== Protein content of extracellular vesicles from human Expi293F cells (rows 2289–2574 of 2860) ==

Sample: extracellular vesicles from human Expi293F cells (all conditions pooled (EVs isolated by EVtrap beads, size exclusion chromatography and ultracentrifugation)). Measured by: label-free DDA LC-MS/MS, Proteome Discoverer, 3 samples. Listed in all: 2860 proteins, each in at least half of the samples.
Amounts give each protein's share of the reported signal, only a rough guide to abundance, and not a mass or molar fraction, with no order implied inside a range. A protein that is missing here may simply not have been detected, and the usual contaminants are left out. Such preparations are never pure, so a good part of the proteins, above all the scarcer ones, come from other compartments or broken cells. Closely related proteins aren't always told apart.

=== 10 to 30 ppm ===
A0A1B0GU92 (Peptidase A1 domain-containing protein); AAMDC (Mth938 domain-containing protein); ACOT13 (Acyl-coenzyme A thioesterase 13); ADAM15 (Disintegrin and metalloproteinase domain-containing protein 15); ADPRS (ADP-ribosylhydrolase ARH3); ALKBH5 (RNA demethylase ALKBH5); ANXA3 (Annexin); AQR (RNA helicase aquarius); ARAF (Serine/threonine-protein kinase A-Raf); ARFGEF1 (Brefeldin A-inhibited guanine nucleotide-exchange protein 1); ARHGEF2 (Guanine nucleotide exchange factor H1); ARL15 (ADP-ribosylation factor-like protein 15); ASCC1 (Activating signal cointegrator 1 complex subunit 1); ASPSCR1 (Tether containing UBX domain for GLUT4); ATF6B (Cyclic AMP-dependent transcription factor ATF-6 beta); ATP2C1 (Calcium-transporting ATPase type 2C member 1); BCAS2 (Pre-mRNA-splicing factor SPF27); BUB1B (Mitotic checkpoint serine/threonine-protein kinase BUB1 beta); CALHM5 (Calcium homeostasis modulator protein 5); CCZ1B (Vacuolar fusion protein CCZ1 homolog B); CD320 (CD320 antigen); CIAO2B (Cytosolic iron-sulfur assembly component 2B).
COG5 (Conserved oligomeric Golgi complex subunit 5); COMT (Catechol O-methyltransferase); CRISPLD1 (Cysteine-rich secretory protein LCCL domain-containing 1); CRTAC1 (Cartilage acidic protein 1); CSTB (Cystatin-B); CTSV (Cathepsin L2); CYB5R3 (NADH-cytochrome b5 reductase 3); DCTN5 (Dynactin subunit 5); DCUN1D5 (DCN1-like protein 5); DHX29 (ATP-dependent RNA helicase DHX29); DNASE1L1 (Deoxyribonuclease-1-like 1); DPP4 (Dipeptidyl peptidase 4); EDC3 (Enhancer of mRNA-decapping protein 3); EDC4 (Enhancer of mRNA-decapping protein 4); EEFSEC (Selenocysteine-specific elongation factor); ENPP4 (Bis(5'-adenosyl)-triphosphatase ENPP4); EXOSC3 (Exosome complex component RRP40); EXOSC4 (Exosome complex component RRP41); FARP2 (FERM, ARHGEF and pleckstrin domain-containing protein 2); FEZ2 (Fasciculation and elongation protein zeta 2 (Zygin II), isoform CRA_d); FKRP (Ribitol 5-phosphate transferase FKRP); FXR1 (Fragile X mental retardation syndrome-related protein 1).
GAK (Cyclin-G-associated kinase); GALE (UDP-glucose 4-epimerase); GCLM (Glutamate--cysteine ligase regulatory subunit); GGH (Gamma-glutamyl hydrolase); GID8 (Glucose-induced degradation protein 8 homolog); GINS2 (DNA replication complex GINS protein PSF2); GOLGB1 (Golgin subfamily B member 1); GOPC (Golgi-associated PDZ and coiled-coil motif-containing protein); GPN3 (GPN-loop GTPase 3); GRK2 (Beta-adrenergic receptor kinase 1); GSTK1 (Glutathione S-transferase kappa); GTF2F2 (General transcription factor IIF subunit 2); HEATR3 (HEAT repeat-containing protein 3); HYCC1 (Hyccin); INTS13 (Integrator complex subunit 13); IRGQ (Immunity-related GTPase family Q protein); JAM2 (Junctional adhesion molecule B); LAMTOR3 (Ragulator complex protein LAMTOR3); LSM8 (U6 snRNA-associated Sm-like protein LSm8); MAN1A2 (Mannosyl-oligosaccharide 1,2-alpha-mannosidase IB); MAP3K4 (Mitogen-activated protein kinase kinase kinase 4); MAPKAPK2 (MAP kinase-activated protein kinase 2).
MBNL1 (Muscleblind-like protein 1); MGAT5 (Alpha-1,6-mannosylglycoprotein 6-beta-N-acetylglucosaminyltransferase A); MTMR12 (Myotubularin-related protein 12); MTMR6 (Phosphatidylinositol-3,5-bisphosphate 3-phosphatase MTMR6); NCBP2 (Nuclear cap-binding protein subunit 2); NOB1 (RNA-binding protein NOB1); NXF1 (Nuclear RNA export factor 1); PACC1 (Proton-activated chloride channel); PARG (Poly(ADP-ribose) glycohydrolase); PARVA (Alpha-parvin); PCDH19 (Protocadherin-19); PCNP (PEST proteolytic signal-containing nuclear protein); PDGFRL (Platelet-derived growth factor receptor-like protein); PFDN4 (Prefoldin subunit 4); PGM2L1 (Glucose 1,6-bisphosphate synthase); PIK3R4 (Phosphoinositide 3-kinase regulatory subunit 4); PNMA2 (Paraneoplastic antigen Ma2); POLR2H (DNA-directed RNA polymerases I, II, and III subunit RPABC3); POLR3C (DNA-directed RNA polymerase III subunit RPC3); POLR3F (DNA-directed RNA polymerase III subunit RPC6); PPIL3 (Peptidyl-prolyl cis-trans isomerase-like 3); PPM1B (Protein phosphatase 1B).
PRIM1 (DNA primase); PRIM2 (DNA primase large subunit); PRKAA2 (5'-AMP-activated protein kinase catalytic subunit alpha-2); PRKRA (Interferon-inducible double-stranded RNA-dependent protein kinase activator A); PRPF31 (Pre-mRNA-processing factor 31); PSMG3 (Proteasome assembly chaperone 3); PTK2 (Focal adhesion kinase 1); QTRT2 (Queuine tRNA-ribosyltransferase accessory subunit 2); RAB31 (Ras-related protein Rab-31); RAB3IP (Rab-3A-interacting protein); RBPJ (Recombining-binding protein suppressor of hairless); RCN2 (Reticulocalbin-2); RGS19 (Regulator of G-protein signaling 19); RIOX2 (Ribosomal oxygenase 2); RMND5A (E3 ubiquitin-protein transferase RMND5A); RNF214 (RING finger protein 214); SCARB2 (Lysosome membrane protein 2); SCLY (Selenocysteine lyase); SCRN2 (Secernin-2); SCYL2 (SCY1-like protein 2); SDK1 (Protein sidekick-1); SERF2 (Small EDRK-rich factor 2).
SH3GL3 (Endophilin-A3); SLC1A3 (Amino acid transporter); SMCHD1 (Structural maintenance of chromosomes flexible hinge domain-containing protein 1); SNF8 (Vacuolar-sorting protein SNF8); SNRPB2 (U2 small nuclear ribonucleoprotein B''); SNX4 (Sorting nexin-4); STAMBP (STAM-binding protein); STRN4 (Striatin-4); TCEA1 (Transcription elongation factor A protein 1); TMED10 (Transmembrane emp24 domain-containing protein 10); TNFRSF12A (Tumor necrosis factor receptor superfamily member 12A); TNPO2 (Transportin-2); TOR1AIP2 (Torsin-1A-interacting protein 2); TPD52 (Tumor protein D52); TPD52L1 (Tumor protein D53); TRIP10 (Cdc42-interacting protein 4); TRIP12 (E3 ubiquitin-protein ligase TRIP12); TSPAN3 (Tetraspanin-3); TSPAN5 (Tetraspanin-5); TTC9C (Tetratricopeptide repeat protein 9C); UBE4A (Ubiquitin conjugation factor E4 A); VAMP4 (Vesicle-associated membrane protein 4).
VPS52 (Vacuolar protein sorting-associated protein 52 homolog); WASL (Actin nucleation-promoting factor WASL); WLS (Protein wntless homolog).

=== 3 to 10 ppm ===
AAR2 (AAR2 splicing factor homolog); ACAT1 (Acetyl-CoA acetyltransferase, mitochondrial); ACIN1 (Apoptotic chromatin condensation inducer in the nucleus); ACO2 (Aconitate hydratase, mitochondrial); ADGRG6 (Adhesion G-protein coupled receptor G6); AKT3 (Non-specific serine/threonine protein kinase); ANLN (Anillin); ARFGAP2 (ADP-ribosylation factor GTPase-activating protein 2); ARHGAP35 (Rho GTPase-activating protein 35); ARL6 (ADP-ribosylation factor-like protein 6); ARMC1 (Armadillo repeat-containing protein 1); ATP2B3 (Plasma membrane calcium-transporting ATPase 3); ATP9A (Probable phospholipid-transporting ATPase IIA); BCLAF1 (Bcl-2-associated transcription factor 1); BPGM (Bisphosphoglycerate mutase); BPNT2 (Golgi-resident adenosine 3',5'-bisphosphate 3'-phosphatase); C1QL1 (C1q-related factor); CCDC25 (Coiled-coil domain-containing protein 25); CCNA2 (Cyclin-A2); CD2BP2 (CD2 antigen cytoplasmic tail-binding protein 2); CDC27 (Cell division cycle protein 27 homolog); CDCA3 (Cell division cycle-associated protein 3).
CDH1 (Cadherin-1); CELF2 (CUGBP Elav-like family member 2); CEP97 (Centrosomal protein of 97 kDa); CGGBP1 (CGG triplet repeat-binding protein 1); CHD4 (DNA helicase); CHP1 (Calcineurin B homologous protein 1); CHST11 (Carbohydrate sulfotransferase 11); CHST14 (Carbohydrate sulfotransferase 14); CNOT4 (CCR4-NOT transcription complex subunit 4); COG6 (Conserved oligomeric Golgi complex subunit 6); COG7 (Conserved oligomeric Golgi complex subunit 7); CSNK2A2 (Casein kinase II subunit alpha'); DCAF11 (DDB1- and CUL4-associated factor 11); DCBLD1 (Discoidin, CUB and LCCL domain-containing protein 1); DCPS (m7GpppX diphosphatase); DCUN1D1 (DCN1-like protein); DIP2A (Disco-interacting protein 2 homolog A); DNAJB4 (DnaJ homolog subfamily B member 4); DNAJC6 (Auxilin); DTNBP1 (Dysbindin); EFEMP1 (EGF-containing fibulin-like extracellular matrix protein 1); EPHB4 (Receptor protein-tyrosine kinase).
EPHX2 (Bifunctional epoxide hydrolase 2); ETFA (Electron transfer flavoprotein subunit alpha, mitochondrial); FGF9 (Fibroblast growth factor 9); FNDC1 (Fibronectin type III domain-containing protein 1); FTSJ1 (tRNA (cytidine(32)/guanosine(34)-2'-O)-methyltransferase); GAB1 (GRB2-associated-binding protein 1); GET4 (Golgi to ER traffic protein 4 homolog); GINM1 (Glycoprotein integral membrane protein 1); GIPC1 (PDZ domain-containing protein GIPC1); GNAO1 (Guanine nucleotide-binding protein G(o) subunit alpha); GOLGA3 (Golgin subfamily A member 3); GPCPD1 (Glycerophosphocholine phosphodiesterase GPCPD1); GPX3 (Glutathione peroxidase 3); GSTZ1 (Maleylacetoacetate isomerase); HDAC6 (Histone deacetylase 6); HEATR5A (HEAT repeat-containing protein 5A); HERC4 (Probable E3 ubiquitin-protein ligase HERC4); HPCAL1 (Hippocalcin-like protein 1); HSPA14 (Heat shock 70 kDa protein 14); HTRA1 (Serine protease HTRA1); HTT (Huntingtin); IMPA1 (Inositol-1-monophosphatase).
INHBE (Inhibin beta E chain); INPP4A (Inositol polyphosphate-4-phosphatase type I A); IQGAP3 (Ras GTPase-activating-like protein IQGAP3); IRF3 (Interferon regulatory factor 3); KIF1A (Kinesin-like protein KIF1A); KIF21A (Kinesin-like protein KIF21A); L3HYPDH (Trans-3-hydroxy-L-proline dehydratase); MAP1LC3A (Microtubule-associated protein 1 light chain 3 alpha); MAP2K6 (Dual specificity mitogen-activated protein kinase kinase 6); METAP1 (Methionine aminopeptidase 1); MRC2 (C-type mannose receptor 2); MZT2B (Mitotic-spindle organizing protein 2B); NAA25 (N-alpha-acetyltransferase 25, NatB auxiliary subunit); NDRG2 (Protein NDRG2); NEK7 (Serine/threonine-protein kinase Nek7); NFYC (Nuclear transcription factor Y subunit gamma); NUBP2 (Cytosolic Fe-S cluster assembly factor NUBP2); NUP37 (Nucleoporin Nup37); OLFML2A (Olfactomedin-like protein 2A); PAG1 (Phosphoprotein associated with glycosphingolipid-enriched microdomains 1); PDCD2L (Programmed cell death protein 2-like); PDCL (Phosducin-like protein).
PEA15 (Astrocytic phosphoprotein PEA-15); PLAT (Tissue-type plasminogen activator); PLOD3 (Multifunctional procollagen lysine hydroxylase and glycosyltransferase LH3); POLR1D (DNA-directed RNA polymerases I and III subunit RPAC2); POLR2C (DNA-directed RNA polymerase II subunit RPB3); POLR2J (DNA-directed RNA polymerase II subunit RPB11-a); PPCS (Phosphopantothenate--cysteine ligase); PPIE (Peptidyl-prolyl cis-trans isomerase E); PPP4R2 (Serine/threonine-protein phosphatase 4 regulatory subunit 2); PREPL (Prolyl endopeptidase-like); PRKCA (Protein kinase C alpha type); PRKG1 (cGMP-dependent protein kinase 1); PRNP (Major prion protein); PSAP (Prosaposin); PTGES2 (Prostaglandin E synthase 2); PTPRU (Receptor-type tyrosine-protein phosphatase U); PUM2 (Pumilio homolog 2); PXN (Paxillin); QRICH1 (Transcriptional regulator QRICH1); RABL3 (Rab-like protein 3); RAD21 (Double-strand-break repair protein rad21 homolog); RALBP1 (RalA-binding protein 1).
RAP2A (Ras-related protein Rap-2a); RASA1 (Ras GTPase-activating protein 1); RBMS1 (RNA-binding motif, single-stranded-interacting protein 1); RFC3 (Replication factor C subunit 3); RGS17 (Regulator of G-protein signaling 17); RIOK1 (Serine/threonine-protein kinase RIO1); ROR2 (Tyrosine-protein kinase transmembrane receptor ROR2); RRAGB (Ras-related GTP-binding protein B); SEPTIN10 (Septin-10); SF3B4 (Splicing factor 3B subunit 4); SLC12A4 (Solute carrier family 12 member 4); SLC20A2 (Sodium-dependent phosphate transporter 2); SLC22A23 (Solute carrier family 22 member 23); SMARCC1 (SWI/SNF complex subunit SMARCC1); SNRPD1 (Small nuclear ribonucleoprotein Sm D1); SNTB2 (Beta-2-syntrophin); SNW1 (SNW domain-containing protein 1); SPC25 (Kinetochore protein Spc25); SRP19 (Signal recognition particle 19 kDa protein); SRSF7 (Serine/arginine-rich splicing factor 7); STK38 (Serine/threonine-protein kinase 38); STK39 (STE20/SPS1-related proline-alanine-rich protein kinase).
TBC1D5 (TBC1 domain family member 5); THUMPD1 (THUMP domain-containing protein 1); TIMP3 (Metalloproteinase inhibitor 3); TLN2 (Talin-2); TMC6 (Transmembrane channel-like protein 6); TRIM65 (E3 ubiquitin-protein ligase TRIM65); TTYH2 (Protein tweety homolog); TXNDC5 (Thioredoxin domain-containing protein 5); UBR1 (E3 ubiquitin-protein ligase UBR1); VPS13A (Intermembrane lipid transfer protein VPS13A); VPS50 (Syndetin); VPS53 (Vacuolar protein sorting-associated protein 53 homolog); VTI1B (Vesicle transport through interaction with t-SNAREs homolog 1B); WASF1 (Actin-binding protein WASF1); WASHC2A (WASH complex subunit 2A); WDFY1 (WD repeat and FYVE domain-containing protein 1); YOD1 (Ubiquitin thioesterase OTU1); ZNF326 (DBIRD complex subunit ZNF326); ZWILCH (Protein zwilch homolog).